== Gypc (Glycophorin-C) in Rattus norvegicus ==

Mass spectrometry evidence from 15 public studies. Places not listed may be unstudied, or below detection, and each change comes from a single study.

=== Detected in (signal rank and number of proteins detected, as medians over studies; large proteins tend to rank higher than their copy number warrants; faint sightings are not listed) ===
* blood  rank 14 of 1400 (1 study)
* cerebral cortex  rank 1200 of 3900 (1 study)
* cardiomyocytes  rank 2000 of 4000 (1 study)
* right atrium  rank 2900 of 5700 (1 study)
* left atrium  rank 3000 of 5600 (1 study)
* right ventricle  rank 3000 of 5300 (1 study)
* left ventricle  rank 3200 of 5400 (1 study)
* heart  rank 2900 of 4200 (5 studies, 1200 to 4400)
* kidney  rank 4600 of 7600 (2 studies, 4500 to 4700)
* neurointermediate lobe of pituitary  rank 4800 of 7000 (1 study)
* bone marrow mesenchymal stromal cells  rank 4900 of 7300 (1 study)

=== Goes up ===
* left ventricular myocardium of adult male Sprague-Dawley rats | 4 h after 13.5 min ischemia-reperfusion vs early time point, without preconditioning | 1.4-fold (n=8)

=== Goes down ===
* membrane-enriched fraction of rat L6 myoblast cell line differentiated into myotubes | 1 day of differentiation vs undifferentiated myoblasts | 1.5-fold (n=3)
* membrane-enriched fraction of rat L6 myoblast cell line differentiated into myotubes | 3 days of differentiation vs undifferentiated myoblasts | 2.5-fold (n=3)
* membrane-enriched fraction of rat L6 myoblast cell line differentiated into myotubes | 7-day myotubes vs undifferentiated myoblasts | 2.5-fold (n=3)
* lungs of neonatal rats | bronchopulmonary dysplasia model with vehicle vs sham | quantified only in Sham (n=6)